## CTDSPL2 CTD small phosphatase like 2, Sus scrofa [A0A286ZZM0]

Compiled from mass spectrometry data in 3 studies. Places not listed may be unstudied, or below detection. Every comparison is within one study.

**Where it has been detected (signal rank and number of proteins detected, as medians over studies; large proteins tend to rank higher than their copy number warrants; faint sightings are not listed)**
  pancreatic ductal organoids: #3800 of 8300 (1 study)
  pancreas: #3800 of 6000 (1 study)
  lung: #4200 of 6100 (1 study)